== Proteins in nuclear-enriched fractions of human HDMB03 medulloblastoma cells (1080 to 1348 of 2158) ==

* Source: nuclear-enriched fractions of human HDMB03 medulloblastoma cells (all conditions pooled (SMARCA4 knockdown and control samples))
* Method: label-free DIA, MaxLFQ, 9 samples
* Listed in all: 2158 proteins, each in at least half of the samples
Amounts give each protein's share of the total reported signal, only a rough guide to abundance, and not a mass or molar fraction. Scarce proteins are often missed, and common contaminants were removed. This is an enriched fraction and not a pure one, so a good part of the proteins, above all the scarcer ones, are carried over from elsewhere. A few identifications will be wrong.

* CCA tRNA nucleotidyltransferase 1, mitochondrial (TRNT1); 0.014%, known location: mitochondrion and cytoplasm
* Small ribosomal subunit protein mS39 (PTCD3); 0.014%, known location: mitochondrion
* Negative elongation factor A (NELFA); 0.014%, known location: nucleus
* Pterin-4-alpha-carbinolamine dehydratase (PCBD1); 0.014%, known location: cytoplasm and nucleus
* TATA-binding protein-associated factor 2N (TAF15); 0.014%, known location: nucleus and cytoplasm
* MOB kinase activator 1B (MOB1B); 0.014%, known location: cytoplasm and nucleus
* Proteasome subunit beta type-6 (PSMB6); 0.014%, known location: cytoplasm and nucleus
* Tumor protein D54 (TPD52L2); 0.014%
* Proteasome subunit beta type-7 (PSMB7); 0.014%, known location: cytoplasm and nucleus
* C-terminal-binding protein 2 (CTBP2); 0.014%, known location: nucleus and synapse
* Heat shock 70 kDa protein 4L (HSPA4L); 0.014%, known location: cytoplasm and nucleus
* Leucine-rich repeat-containing protein 47 (LRRC47); 0.014%
* Developmentally-regulated GTP-binding protein 1 (DRG1); 0.014%, known location: nucleus and cytoplasm
* mRNA turnover protein 4 homolog (MRTO4); 0.014%, known location: nucleus and nucleolus
* N-acetylneuraminate-9-phosphate synthase (NANS); 0.013%
* Programmed cell death protein 4 (PDCD4); 0.013%, known location: nucleus and cytoplasm
* Superkiller complex protein 8 (SKIC8); 0.013%, known location: nucleus and cytoplasm
* Protein transport protein Sec31A (SEC31A); 0.013%, known location: cytoplasm and cytoplasmic vesicle
* Programmed cell death 6-interacting protein (PDCD6IP); 0.013%, known location: cytoplasm and cytosol
* Polyadenylate-binding protein 4 (PABPC4); 0.013%, known location: cytoplasm
* Succinate dehydrogenase [ubiquinone] iron-sulfur subunit, mitochondrial (SDHB); 0.013%, known location: mitochondrion
* ATP synthase peripheral stalk subunit F6, mitochondrial (ATP5PF); 0.013%, known location: mitochondrion
* ATP synthase F(0) complex subunit e, mitochondrial (ATP5ME); 0.013%, known location: mitochondrion
* Homeobox protein cut-like 1 (CUX1); 0.013%, known location: nucleus
* Mitochondrial import receptor subunit TOM70 (TOMM70); 0.013%, known location: mitochondrion
* 26S proteasome non-ATPase regulatory subunit 3 (PSMD3); 0.013%
* Secernin-1 (SCRN1); 0.013%, known location: cytoplasm
* Ras-related protein Rab-14 (RAB14); 0.013%, known location: recycling endosome and early endosome membrane
* Double-stranded RNA-specific adenosine deaminase (ADAR); 0.013%, known location: cytoplasm and nucleus
* Isocitrate dehydrogenase [NAD] subunit beta, mitochondrial (IDH3B); 0.013%, known location: mitochondrion
* Pre-mRNA-splicing factor SPF27 (BCAS2); 0.013%, known location: nucleus and nucleolus
* LIM domain and actin-binding protein 1 (LIMA1); 0.013%, known location: cytoplasm and cell junction
* TP53-binding protein 1 (TP53BP1); 0.013%, known location: nucleus and chromosome
* Actin-related protein 2/3 complex subunit 5-like protein (ARPC5L); 0.013%, known location: cytoplasm and cytoskeleton
* Far upstream element-binding protein 3 (FUBP3); 0.013%, known location: nucleus
* Mitochondrial import receptor subunit TOM40 homolog (TOMM40); 0.013%, known location: mitochondrion
* Retinoblastoma-binding protein 5 (RBBP5); 0.013%, known location: nucleus
* Dihydropyrimidinase-related protein 5 (DPYSL5); 0.013%, known location: cytoplasm
* Nuclear inhibitor of protein phosphatase 1 (PPP1R8); 0.013%, known location: nucleus and cytoplasm
* RRP12-like protein (RRP12); 0.013%, known location: nucleus and nucleolus
* Signal recognition particle subunit SRP72 (SRP72); 0.013%, known location: cytoplasm and endoplasmic reticulum
* RNA-binding protein RO60 (RO60); 0.013%, known location: cytoplasm
* Histone acetyltransferase type B catalytic subunit (HAT1); 0.013%, known location: nucleus and mitochondrion
* Myelin expression factor 2 (MYEF2); 0.013%, known location: nucleus
* THO complex subunit 2 (THOC2); 0.013%, known location: nucleus and cytoplasm
* DnaJ homolog subfamily A member 2 (DNAJA2); 0.013%, known location: membrane
* Serine--tRNA ligase, cytoplasmic (SARS1); 0.013%, known location: cytoplasm and nucleus
* Queuosine 5'-phosphate N-glycosylase/hydrolase (QNG1); 0.013%
* THO complex subunit 6 (THOC6); 0.013%, known location: nucleus
* Eukaryotic initiation factor 4A-II (EIF4A2); 0.013%
* Signal recognition particle subunit SRP68 (SRP68); 0.013%, known location: cytoplasm and nucleus
* THO complex subunit 1 (THOC1); 0.013%, known location: nucleus and nucleoplasm
* Zinc finger protein 609 (ZNF609); 0.013%, known location: nucleus
* RNA polymerase II subunit A C-terminal domain phosphatase SSU72 (SSU72); 0.013%, known location: nucleus and cytoplasm
* Prolyl 4-hydroxylase subunit alpha-1 (P4HA1); 0.013%, known location: endoplasmic reticulum
* Iron-sulfur cluster assembly factor IBA57, mitochondrial (IBA57); 0.013%, known location: mitochondrion
* Parafibromin (CDC73); 0.013%, known location: nucleus
* 2-oxoisovalerate dehydrogenase subunit beta, mitochondrial (BCKDHB); 0.013%, known location: mitochondrion
* Protein SEC13 homolog (SEC13); 0.013%, known location: cytoplasmic vesicle and copii-coated vesicle membrane
* Aldo-keto reductase family 1 member B10 (AKR1B10); 0.013%, known location: lysosome and secreted
* Mitochondrial fission 1 protein (FIS1); 0.013%, known location: mitochondrion and peroxisome
* DNA replication licensing factor MCM7 (MCM7); 0.013%, known location: nucleus and chromosome
* Nucleoporin p58/p45 (NUP58); 0.012%, known location: nucleus and nuclear pore complex
* COX assembly mitochondrial protein homolog (CMC1); 0.012%, known location: mitochondrion
* Large ribosomal subunit protein uL14m (MRPL14); 0.012%, known location: mitochondrion
* ATP-dependent RNA helicase DHX30 (DHX30); 0.012%, known location: cytoplasm and mitochondrion
* Serine/threonine-protein phosphatase 2A 55 kDa regulatory subunit B alpha isoform (PPP2R2A); 0.012%
* Eukaryotic translation initiation factor 3 subunit F (EIF3F); 0.012%, known location: cytoplasm
* Aspartate aminotransferase, cytoplasmic (GOT1); 0.012%, known location: cytoplasm
* Succinate dehydrogenase [ubiquinone] flavoprotein subunit, mitochondrial (SDHA); 0.012%, known location: mitochondrion
* Ubiquitin-associated protein 2-like (UBAP2L); 0.012%, known location: nucleus and chromosome
* NADH dehydrogenase [ubiquinone] 1 alpha subcomplex subunit 6 (NDUFA6); 0.012%, known location: mitochondrion
* Gamma-enolase (ENO2); 0.012%, known location: cytoplasm and cell membrane
* Biorientation of chromosomes in cell division protein 1-like 1 (BOD1L1); 0.012%, known location: chromosome
* NADH dehydrogenase [ubiquinone] iron-sulfur protein 8, mitochondrial (NDUFS8); 0.012%, known location: mitochondrion
* Gelsolin (GSN); 0.012%, known location: cytoplasm and cytoskeleton
* Mitochondrial intermediate peptidase (MIPEP); 0.012%, known location: mitochondrion
* U4/U6 small nuclear ribonucleoprotein Prp3 (PRPF3); 0.012%, known location: nucleus
* Ubiquitin domain-containing protein UBFD1 (UBFD1); 0.012%
* 3-oxoacyl-[acyl-carrier-protein] reductase (CBR4); 0.012%, known location: mitochondrion
* Adipocyte plasma membrane-associated protein (APMAP); 0.012%, known location: membrane
* Ribonuclease H2 subunit A (RNASEH2A); 0.012%, known location: nucleus
* Nuclear receptor coactivator 5 (NCOA5); 0.012%, known location: nucleus
* Alpha-soluble NSF attachment protein (NAPA); 0.012%, known location: cell membrane
* Tubulin gamma-1 chain (TUBG1); 0.012%, known location: cytoplasm and cytoskeleton
* Arginine--tRNA ligase, cytoplasmic (RARS1); 0.012%, known location: cytoplasm and cytosol
* CLIP-associating protein 1 (CLASP1); 0.012%, known location: cytoplasm and cytoskeleton
* DNA-directed RNA polymerases I and III subunit RPAC1 (POLR1C); 0.012%, known location: nucleus and nucleolus
* Zinc finger CCCH domain-containing protein 15 (ZC3H15); 0.012%, known location: cytoplasm and nucleus
* 26S proteasome non-ATPase regulatory subunit 11 (PSMD11); 0.012%, known location: nucleus and cytoplasm
* 14 kDa phosphohistidine phosphatase (PHPT1); 0.012%, known location: cytoplasm
* Alanine--tRNA ligase, cytoplasmic (AARS1); 0.012%, known location: cytoplasm and nucleus
* Eukaryotic translation initiation factor 3 subunit E (EIF3E); 0.012%, known location: cytoplasm and nucleus
* Peptidyl-prolyl cis-trans isomerase-like 4 (PPIL4); 0.012%, known location: nucleus
* Transformation/transcription domain-associated protein (TRRAP); 0.012%, known location: nucleus
* WD repeat-containing protein 82 (WDR82); 0.012%, known location: nucleus and chromosome
* Adenosine kinase (ADK); 0.012%, known location: nucleus and cytoplasm
* Spectrin beta chain, non-erythrocytic 2 (SPTBN2); 0.012%, known location: cytoplasm and cytoskeleton
* Secretory carrier-associated membrane protein 3 (SCAMP3); 0.012%, known location: membrane
* Serine/threonine-protein kinase tousled-like 1 (TLK1); 0.012%, known location: nucleus
* Ras GTPase-activating-like protein IQGAP2 (IQGAP2); 0.012%
* Asparagine synthetase [glutamine-hydrolyzing] (ASNS); 0.012%
* Translation initiation factor eIF2B subunit gamma (EIF2B3); 0.012%, known location: cytoplasm and cytosol
* Transcriptional repressor p66-alpha (GATAD2A); 0.012%, known location: nucleus and chromosome
* Large ribosomal subunit protein mL48 (MRPL48); 0.012%, known location: mitochondrion
* 3'(2'),5'-bisphosphate nucleotidase 1 (BPNT1); 0.012%
* Microtubule-associated protein 1S (MAP1S); 0.012%, known location: nucleus and cytoplasm
* Platelet-activating factor acetylhydrolase IB subunit alpha1 (PAFAH1B3); 0.012%, known location: cytoplasm
* Aminoacyl tRNA synthase complex-interacting multifunctional protein 2 (AIMP2); 0.012%, known location: cytoplasm and cytosol
* Talin-1 (TLN1); 0.012%, known location: cell projection and ruffle membrane
* Lymphokine-activated killer T-cell-originated protein kinase (PBK); 0.012%
* Rab GDP dissociation inhibitor alpha (GDI1); 0.012%, known location: cytoplasm and Golgi
* Protein PBDC1 (PBDC1); 0.012%
* Large ribosomal subunit protein mL55 (MRPL55); 0.012%, known location: mitochondrion
* Prefoldin subunit 4 (PFDN4); 0.012%, known location: nucleus and cytoplasm
* Lysosomal alpha-glucosidase (GAA); 0.012%, known location: lysosome
* 5'(3')-deoxyribonucleotidase, cytosolic type (NT5C); 0.012%, known location: cytoplasm
* Protein NDRG1 (NDRG1); 0.012%, known location: cytoplasm and cytosol
* 5'-nucleotidase domain-containing protein 2 (NT5DC2); 0.012%, known location: cytoplasm
* Histone deacetylase 1 (HDAC1); 0.012%, known location: nucleus
* WD repeat-containing protein 43 (WDR43); 0.012%, known location: nucleus and nucleolus
* Hepatocyte growth factor-regulated tyrosine kinase substrate (HGS); 0.012%, known location: cytoplasm and early endosome membrane
* Cyclin-K (CCNK); 0.012%, known location: nucleus
* Large ribosomal subunit protein uL18m (MRPL18); 0.012%, known location: mitochondrion
* Translocon-associated protein subunit alpha (SSR1); 0.012%, known location: endoplasmic reticulum
* Vacuolar protein sorting-associated protein VTA1 homolog (VTA1); 0.012%, known location: cytoplasm and endosome membrane
* H/ACA ribonucleoprotein complex subunit 2 (NHP2); 0.012%, known location: nucleus and nucleolus
* Cytochrome c oxidase subunit 2 (MT-CO2); 0.012%, known location: mitochondrion
* Small ribosomal subunit protein mS25 (MRPS25); 0.012%, known location: mitochondrion
* Saccharopine dehydrogenase-like oxidoreductase (SCCPDH); 0.011%
* Ras-related protein Rab-5C (RAB5C); 0.011%, known location: cell membrane and early endosome membrane
* SR-related and CTD-associated factor 8 (SCAF8); 0.011%, known location: nucleus
* Replication factor C subunit 4 (RFC4); 0.011%, known location: nucleus
* Annexin A2 (ANXA2); 0.011%, known location: secreted and extracellular space
* eIF5-mimic protein 2 (BZW1); 0.011%
* FAST kinase domain-containing protein 5, mitochondrial (FASTKD5); 0.011%, known location: mitochondrion
* Glutamyl-tRNA(Gln) amidotransferase subunit C, mitochondrial (GATC); 0.011%, known location: mitochondrion
* Small ribosomal subunit protein mS27 (MRPS27); 0.011%, known location: cytoplasm and mitochondrion
* N(6)-adenosine-methyltransferase catalytic subunit METTL3 (METTL3); 0.011%, known location: nucleus and cytoplasm
* Corrinoid adenosyltransferase MMAB (MMAB); 0.011%, known location: mitochondrion
* Pyruvate carboxylase, mitochondrial (PC); 0.011%, known location: mitochondrion
* DnaJ homolog subfamily C member 7 (DNAJC7); 0.011%, known location: cytoplasm and nucleus
* Cysteine desulfurase (NFS1); 0.011%, known location: mitochondrion and cytoplasm
* Peptidyl-prolyl cis-trans isomerase D (PPID); 0.011%, known location: cytoplasm and nucleus
* Mitochondrial proton/calcium exchanger protein (LETM1); 0.011%, known location: mitochondrion
* Large ribosomal subunit protein uL2m (MRPL2); 0.011%, known location: mitochondrion
* General transcription factor IIF subunit 2 (GTF2F2); 0.011%, known location: nucleus
* Pseudouridylate synthase 7 homolog (PUS7); 0.011%, known location: nucleus
* Alpha-centractin (ACTR1A); 0.011%, known location: cytoplasm and cytoskeleton
* FACT complex subunit SSRP1 (SSRP1); 0.011%, known location: nucleus and nucleolus
* YLP motif-containing protein 1 (YLPM1); 0.011%, known location: nucleus
* Replication protein A 14 kDa subunit (RPA3); 0.011%, known location: nucleus
* Large ribosomal subunit protein uL4m (MRPL4); 0.011%, known location: mitochondrion
* Programmed cell death protein 6 (PDCD6); 0.011%, known location: endoplasmic reticulum and cytoplasmic vesicle
* Oxaloacetate tautomerase FAHD2A, mitochondrial (FAHD2A); 0.011%, known location: mitochondrion
* Echinoderm microtubule-associated protein-like 4 (EML4); 0.011%, known location: cytoplasm and cytoskeleton
* Guanine nucleotide-binding protein G(I)/G(S)/G(T) subunit beta-1 (GNB1); 0.011%, seen in 7 of 9
* PRKC apoptosis WT1 regulator protein (PAWR); 0.011%, known location: cytoplasm and nucleus
* Large ribosomal subunit protein mL54 (MRPL54); 0.011%, known location: mitochondrion
* 2-oxoglutarate dehydrogenase complex component E1 (OGDH); 0.011%, known location: mitochondrion and nucleus
* Large ribosomal subunit protein bL9m (MRPL9); 0.011%, known location: mitochondrion
* Coatomer subunit alpha (COPA); 0.011%, known location: cytoplasm and Golgi
* EF-hand domain-containing protein D2 (EFHD2); 0.011%, known location: membrane raft
* Large ribosomal subunit protein mL66 (MRPS18A); 0.011%, known location: mitochondrion
* Glutamyl-tRNA(Gln) amidotransferase subunit A, mitochondrial (QRSL1); 0.011%, known location: mitochondrion
* Glia maturation factor beta (GMFB); 0.011%
* Reticulon-4 (RTN4); 0.011%, known location: endoplasmic reticulum and cell membrane
* Valine--tRNA ligase, mitochondrial (VARS2); 0.011%, known location: mitochondrion
* Exosome complex component RRP42 (EXOSC7); 0.011%, known location: nucleus and nucleolus
* Charged multivesicular body protein 4b (CHMP4B); 0.011%, known location: cytoplasm and cytosol
* Ubiquitin-conjugating enzyme E2 T (UBE2T); 0.011%, known location: nucleus
* Condensin complex subunit 1 (NCAPD2); 0.011%, known location: nucleus and cytoplasm
* SUMO-activating enzyme subunit 2 (UBA2); 0.011%, known location: cytoplasm and nucleus
* Tubulin beta-6 chain (TUBB6); 0.011%, known location: cytoplasm and cytoskeleton
* Mitochondrial inner membrane m-AAA protease component AFG3L2 (AFG3L2); 0.011%, seen in 6 of 9, known location: mitochondrion
* CDGSH iron-sulfur domain-containing protein 1 (CISD1); 0.011%, known location: mitochondrion
* Aminoacylase-1 (ACY1); 0.011%, known location: cytoplasm
* Adenylate kinase isoenzyme 1 (AK1); 0.011%, known location: cytoplasm
* Metastasis-associated protein MTA1 (MTA1); 0.011%, known location: nucleus and cytoplasm
* Interferon-induced, double-stranded RNA-activated protein kinase (EIF2AK2); 0.011%, known location: cytoplasm and nucleus
* Nuclear cap-binding protein subunit 2 (NCBP2); 0.011%, known location: nucleus and cytoplasm
* Dolichyl-diphosphooligosaccharide--protein glycosyltransferase 48 kDa subunit (DDOST); 0.011%, known location: endoplasmic reticulum
* NFU1 iron-sulfur cluster scaffold homolog, mitochondrial (NFU1); 0.011%, known location: mitochondrion and cytoplasm
* 26S proteasome regulatory subunit 6A (PSMC3); 0.011%, known location: cytoplasm and nucleus
* Guanidinoacetate N-methyltransferase (GAMT); 0.011%
* Histone PARylation factor 1 (HPF1); 0.011%, known location: chromosome and nucleus
* SNW domain-containing protein 1 (SNW1); 0.011%, known location: nucleus
* Protein lin-54 homolog (LIN54); 0.011%, known location: nucleus
* Ubiquitin recognition factor in ER-associated degradation protein 1 (UFD1); 0.011%, known location: nucleus and cytoplasm
* Uridine 5'-monophosphate synthase (UMPS); 0.011%
* Tubulin-specific chaperone C (TBCC); 0.011%, known location: cytoplasm
* Small ribosomal subunit protein uS15 (RPS13); 0.011%, known location: cytoplasm and nucleus
* Methionine aminopeptidase 1 (METAP1); 0.011%, known location: cytoplasm
* Serine/threonine-protein phosphatase 2A 56 kDa regulatory subunit epsilon isoform (PPP2R5E); 0.01%, known location: cytoplasm
* DBIRD complex subunit ZNF326 (ZNF326); 0.01%, known location: nucleus
* Cohesin subunit SA-2 (STAG2); 0.01%, known location: nucleus and chromosome
* Serine/threonine-protein kinase PAK 2 (PAK2); 0.01%, known location: cytoplasm and nucleus
* Eukaryotic translation initiation factor 3 subunit C-like protein (EIF3CL); 0.01%, known location: cytoplasm
* 26S proteasome non-ATPase regulatory subunit 6 (PSMD6); 0.01%
* Synaptic vesicle membrane protein VAT-1 homolog (VAT1); 0.01%, known location: cytoplasm and mitochondrion
* Eukaryotic translation initiation factor 3 subunit A (EIF3A); 0.01%, known location: cytoplasm
* Very-long-chain (3R)-3-hydroxyacyl-CoA dehydratase 3 (HACD3); 0.01%, known location: endoplasmic reticulum
* Ubiquitin-conjugating enzyme E2 E3 (UBE2E3); 0.01%, known location: nucleus and cytoplasm
* Protein mago nashi homolog 2 (MAGOHB); 0.01%, known location: nucleus
* SWI/SNF-related matrix-associated actin-dependent regulator of chromatin subfamily D member 2 (SMARCD2); 0.01%, known location: nucleus
* 26S proteasome non-ATPase regulatory subunit 7 (PSMD7); 0.01%
* Zinc finger Ran-binding domain-containing protein 2 (ZRANB2); 0.01%, known location: nucleus
* DDB1- and CUL4-associated factor 7 (DCAF7); 0.01%, known location: cytoplasm and nucleus
* Leucine-rich repeat and WD repeat-containing protein 1 (LRWD1); 0.01%, known location: nucleus and chromosome
* Pre-mRNA-splicing factor 38B (PRPF38B); 0.01%, known location: nucleus
* Glutathione synthetase (GSS); 0.01%
* CXXC-type zinc finger protein 1 (CXXC1); 0.01%, known location: nucleus
* NSFL1 cofactor p47 (NSFL1C); 0.01%, known location: nucleus and Golgi
* Large ribosomal subunit protein mL65 (MRPS30); 0.01%, known location: mitochondrion
* Alpha-ketoglutarate dehydrogenase component 4 (KGD4); 0.01%, known location: mitochondrion
* Adenylosuccinate lyase (ADSL); 0.01%
* Pre-mRNA-processing factor 6 (PRPF6); 0.01%, known location: nucleus and nucleoplasm
* Disks large-associated protein 5 (DLGAP5); 0.01%, known location: nucleus and cytoplasm
* NHL repeat-containing protein 2 (NHLRC2); 0.01%, known location: cytoplasm and cytosol
* Biliverdin reductase A (BLVRA); 0.01%, known location: cytoplasm and cytosol
* Ubiquitin carboxyl-terminal hydrolase 14 (USP14); 0.01%, known location: cytoplasm and cell membrane
* Anaphase-promoting complex subunit 7 (ANAPC7); 0.01%, known location: cytoplasm and cytoskeleton
* Neuron-specific calcium-binding protein hippocalcin (HPCA); 0.01%, known location: cytoplasm and cytosol
* Acyl-coenzyme A diphosphatase NUDT19 (NUDT19); 0.01%, known location: peroxisome
* Large ribosomal subunit protein bL28m (MRPL28); 0.01%, known location: mitochondrion
* E3 ubiquitin/ISG15 ligase TRIM25 (TRIM25); 0.01%, known location: cytoplasm and stress granule
* Translocon-associated protein subunit delta (SSR4); 0.0099%, known location: endoplasmic reticulum
* Cytoplasmic dynein 1 light intermediate chain 1 (DYNC1LI1); 0.0099%, seen in 7 of 9, known location: cytoplasm and chromosome
* Cytoplasmic dynein 1 light intermediate chain 2 (DYNC1LI2); 0.0099%, known location: cytoplasm and cytoskeleton
* N-alpha-acetyltransferase 50 (NAA50); 0.0099%, known location: cytoplasm and nucleus
* Diphosphoinositol polyphosphate phosphohydrolase 2 (NUDT4); 0.0099%, known location: cytoplasm
* Protein TFG (TFG); 0.0099%, seen in 8 of 9, known location: endoplasmic reticulum
* Ubiquitin-conjugating enzyme E2 C (UBE2C); 0.0098%
* WD repeat-containing protein 75 (WDR75); 0.0098%, known location: nucleus and nucleolus
* Rho guanine nucleotide exchange factor 2 (ARHGEF2); 0.0098%, known location: cytoplasm and cytoskeleton
* Methylmalonate-semialdehyde/malonate-semialdehyde dehydrogenase [acylating], mitochondrial (ALDH6A1); 0.0098%, known location: mitochondrion
* DNA replication licensing factor MCM2 (MCM2); 0.0098%, known location: nucleus and chromosome
* Protein ENL (MLLT1); 0.0098%, known location: nucleus
* Large ribosomal subunit protein eL32 (RPL32); 0.0098%, known location: cytoplasm
* Cell division cycle protein 27 homolog (CDC27); 0.0098%, known location: nucleus and cytoplasm
* Coatomer subunit beta (COPB1); 0.0098%, known location: cytoplasm and Golgi
* mRNA cap guanine-N(7) methyltransferase (RNMT); 0.0098%, known location: nucleus
* Cullin-1 (CUL1); 0.0098%
* Histidine--tRNA ligase, cytoplasmic (HARS1); 0.0097%, known location: cytoplasm
* Heterogeneous nuclear ribonucleoprotein H2 (HNRNPH2); 0.0097%, known location: nucleus and nucleoplasm
* Replication factor C subunit 2 (RFC2); 0.0097%, known location: nucleus
* Large ribosomal subunit protein eL20 (RPL18A); 0.0097%, known location: cytoplasm
* PHD finger protein 10 (PHF10); 0.0097%, seen in 7 of 9, known location: nucleus
* Complex III assembly factor LYRM7 (LYRM7); 0.0097%, known location: mitochondrion
* Protein NipSnap homolog 3A (NIPSNAP3A); 0.0097%, known location: cytoplasm and cytosol
* Aminopeptidase B (RNPEP); 0.0097%, known location: secreted
* Targeting protein for Xklp2 (TPX2); 0.0097%, known location: nucleus and cytoplasm
* Serine/threonine-protein phosphatase PP1-gamma catalytic subunit (PPP1CC); 0.0096%, known location: cytoplasm and nucleus
* Isopentenyl-diphosphate Delta-isomerase 1 (IDI1); 0.0096%, known location: peroxisome
* Peptidyl-prolyl cis-trans isomerase FKBP9 (FKBP9); 0.0096%, known location: endoplasmic reticulum
* ATP-dependent RNA helicase SUPV3L1, mitochondrial (SUPV3L1); 0.0096%, known location: nucleus and mitochondrion
* Replication protein A 32 kDa subunit (RPA2); 0.0096%, known location: nucleus and pml body
* Methylated-DNA--protein-cysteine methyltransferase (MGMT); 0.0096%, known location: nucleus
* 26S proteasome non-ATPase regulatory subunit 1 (PSMD1); 0.0096%
* Ubiquinone biosynthesis protein COQ9, mitochondrial (COQ9); 0.0096%, known location: mitochondrion
* Zinc phosphodiesterase ELAC protein 2 (ELAC2); 0.0095%, known location: mitochondrion and nucleus
* Acyl-coenzyme A thioesterase 9, mitochondrial (ACOT9); 0.0095%, known location: mitochondrion
* Prolyl endopeptidase (PREP); 0.0095%, known location: cytoplasm
* 26S proteasome non-ATPase regulatory subunit 14 (PSMD14); 0.0095%
* General transcription factor 3C polypeptide 1 (GTF3C1); 0.0095%, known location: nucleus
* Protein diaphanous homolog 2 (DIAPH2); 0.0095%, known location: cytoplasm and cytosol
* RCC1-like G exchanging factor-like protein (RCC1L); 0.0095%, known location: mitochondrion
* Ribosome-recycling factor, mitochondrial (MRRF); 0.0095%, known location: mitochondrion
* Importin-9 (IPO9); 0.0094%, known location: cytoplasm and nucleus